## Arabidopsis thaliana At1g47710 Serpin-ZX

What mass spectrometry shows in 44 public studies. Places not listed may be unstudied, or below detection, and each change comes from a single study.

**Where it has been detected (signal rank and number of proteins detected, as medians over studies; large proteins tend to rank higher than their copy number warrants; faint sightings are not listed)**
- seed | rank 730 of 4600 (2 studies, 630 to 830)
- dry seed | rank 960 of 2800 (1 study)
- root | rank 1400 of 5700 (6 studies, 1000 to 1800)
- leaf epidermis (Arabidopsis thaliana with Fusarium graminearum) | rank 1300 of 3600 (1 study)
- rosette | rank 1600 of 4600 (2 studies, 1600 to 1700)
- cultured cells | rank 1700 of 4700 (2 studies, 1500 to 1900)
- leaf | rank 1500 of 3100 (7 studies, 1200 to 2000)
- seedling | rank 1700 of 4200 (16 studies, middle half 1400 to 2100)
- cell suspension culture | rank 1900 of 4800 (1 study)
- seedling (Arabidopsis thaliana with Actinacidiphila cocklensis) | rank 1400 of 2400 (1 study)
- leaf epidermis | rank 1800 of 3700 (1 study)
- whole plant | rank 2000 of 4500 (4 studies, 1700 to 2400)
- seedling (Arabidopsis thaliana with Actinacidiphila bryophytorum) | rank 1400 of 2400 (1 study)
- shoot | rank 2200 of 5200 (4 studies, 1600 to 2700)

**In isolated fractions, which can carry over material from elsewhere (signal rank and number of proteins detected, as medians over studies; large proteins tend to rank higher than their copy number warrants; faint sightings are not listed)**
- seed, monosomes | rank 850 of 6300 (1 study)
- chloroplasts | rank 950 of 3700 (1 study)
- seed, polysomes | rank 1600 of 6400 (1 study)

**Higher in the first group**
- leaves of 28-day-old Arabidopsis thaliana plants | pNHP2 line vs wild type | 2.2-fold (n=3)
- seeds of Arabidopsis thaliana accession Cvi-0 vs seeds of Arabidopsis thaliana accession Col-0 | Cvi-0 vs Col-0, imbibed seeds, monosomal fraction | 2.6-fold (n=3)
- seeds of Arabidopsis thaliana accession Cvi-0 vs seeds of Arabidopsis thaliana accession Col-0 | Cvi-0 vs Col-0, imbibed seeds, polysomal fraction | 3.1-fold (n=3)
- 3-day-old Arabidopsis thaliana seedlings | bpg2 mutant with heterozygous uS10c deletion vs wild type | 1.8-fold (n=3)
- seedlings of Arabidopsis thaliana Col-0 | 150 mM NaCl for 2 days vs untreated, in Col-0 | 1.9-fold (n=3)
- 8-day-old dark-grown seedlings of Arabidopsis thaliana | lon1-1 mutant vs wild type Col-0 | 1.6-fold (n=3)

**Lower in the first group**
- seeds of Arabidopsis thaliana Col-0 | 48 h vs 26 h after imbibition | 1.9-fold (n=3)
- whole seedlings of Arabidopsis thaliana Col-0 grown 3 days in the dark | 72 h white light vs 0 h (etiolated) | 2-fold (n=3)
- Arabidopsis thaliana plants | nitrogen starvation vs control with nitrogen, in atg5 knockout | 1.5-fold (n=4)